# SNAT2 – GCN5-related N-acetyltransferase 1, chloroplastic, Arabidopsis thaliana [Q9C666]

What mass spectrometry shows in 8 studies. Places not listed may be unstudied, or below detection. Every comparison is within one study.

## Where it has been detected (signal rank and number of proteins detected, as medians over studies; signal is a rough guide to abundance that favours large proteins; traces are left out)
- whole plant	rank 2000 of 7300 (2 studies, 1900 to 2000)
- seedling	rank 2800 of 5000 (4 studies, 2300 to 3200)
- leaf	rank 2400 of 3700 (1 study)

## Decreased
- Arabidopsis thaliana Col-0 plants | nitrogen starvation vs control with nitrogen | 6.3-fold (n=4)